**Sus scrofa HNRNPD (Heterogeneous nuclear ribonucleoprotein D)**

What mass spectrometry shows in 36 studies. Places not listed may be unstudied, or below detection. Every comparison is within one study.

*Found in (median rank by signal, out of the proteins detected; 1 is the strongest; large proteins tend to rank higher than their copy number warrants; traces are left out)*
pancreatic ductal organoids; rank 220 of 8300 (1 study)
pituitary gland; rank 200 of 6400 (1 study)
airway leukocytes; rank 120 of 2400 (1 study)
endometrium; rank 180 of 5100 (1 study)
peripheral blood mononuclear cells; rank 150 of 2800 (1 study)
lung; rank 210 of 4200 (2 studies, 200 to 220)
pancreas; rank 270 of 6500 (2 studies, 210 to 330)
breast; rank 160 of 2200 (1 study)
lung; rank 260 of 4600 (1 study)
jejunum (Sus scrofa domesticus with Porcine epidemic diarrhea virus); rank 160 of 1300 (1 study)
jejunum; rank 160 of 1300 (1 study)
longissimus dorsi muscle; rank 370 of 5100 (1 study)
glomerulus; rank 200 of 1400 (1 study)
lung upper lobe; rank 290 of 2900 (1 study)
lung lower lobe; rank 330 of 3200 (1 study)
granulosa cells; rank 370 of 3700 (2 studies, 290 to 450)
stomach fundus; rank 370 of 2400 (1 study)
liver; rank 530 of 3700 (2 studies, 320 to 740)
jejunum; rank 520 of 3500 (1 study)
kidney; rank 530 of 3300 (1 study)
left atrium; rank 710 of 5200 (1 study)
right atrium; rank 710 of 5200 (1 study)
duodenum; rank 580 of 3500 (1 study)
stomach pylorus; rank 540 of 3000 (1 study)
cecum; rank 610 of 3500 (1 study)
right ventricle; rank 730 of 5000 (1 study)
heart left ventricle; rank 520 of 2400 (2 studies, 440 to 590)
articular cartilage; rank 250 of 520 (1 study)
artery; rank 520 of 2100 (1 study)
ileum; rank 660 of 3300 (1 study)
IPEC-J2 cells (Sus scrofa with Salmonella enterica); rank 530 of 2100 (1 study)
IPEC-J2 cells; rank 540 of 2000 (1 study)
small intestine submucosa; rank 430 of 1300 (1 study)
left ventricle; rank 870 of 5000 (1 study)
heart; rank 620 of 2400 (1 study)
distal colon; rank 740 of 3200 (1 study)
anterior pituitary cells; rank 1100 of 6400 (1 study)
cerebral cortex; rank 1000 of 4600 (1 study)
heart; rank 550 of 1400 (1 study)
caudate nucleus; rank 1200 of 5100 (1 study)
skeletal muscle; rank 920 of 3000 (1 study)
vocal fold; rank 720 of 1600 (1 study)
proximal colon; rank 1200 of 3500 (1 study)
fermented sausage (Sus scrofa with Lactococcus lactis); rank 980 of 1900 (1 study)

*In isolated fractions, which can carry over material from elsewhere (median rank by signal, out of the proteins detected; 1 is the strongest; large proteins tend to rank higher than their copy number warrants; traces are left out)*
stomach, decellularized extracellular matrix; rank 110 of 660 (1 study)
small intestine, decellularized extracellular matrix; rank 130 of 730 (1 study)
breast, decellularized extracellular matrix; rank 200 of 1300 (1 study)
liver, microsomes; rank 240 of 1600 (1 study)
heart, extracellular matrix; rank 150 of 530 (1 study)
kidney, cytosol; rank 320 of 1600 (1 study)
artery, decellularized extracellular matrix; rank 400 of 2400 (1 study)
liver, cytosol; rank 330 of 1300 (1 study)
liver, microsomes; rank 460 of 1800 (1 study)

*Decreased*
6 months vs 0 months old, large-body Lijiang pigs — longissimus dorsi muscle of large-body Lijiang pigs — 1.8x (n=3)
6 months vs 0 months old, small-body Lijiang pigs — longissimus dorsi muscle of small-body Lijiang pigs — 1.6x (n=3)